Title: ZNF426 – Zinc finger protein 426, Homo sapiens

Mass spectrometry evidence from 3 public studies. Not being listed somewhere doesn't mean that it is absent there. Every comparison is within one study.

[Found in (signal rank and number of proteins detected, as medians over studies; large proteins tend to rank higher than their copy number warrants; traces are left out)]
- Flp-In T-REx 293 cells	#4100 of 8300 (1 study)

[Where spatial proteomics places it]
- nucleus	NCI-H1975 cells

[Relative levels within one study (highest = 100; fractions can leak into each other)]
- MOLT-13 cells 100, COG-LL-394h cells 98, RPMI-8402 cells 95, MOLT-14 cells 91, down to SUP-B15 cells 17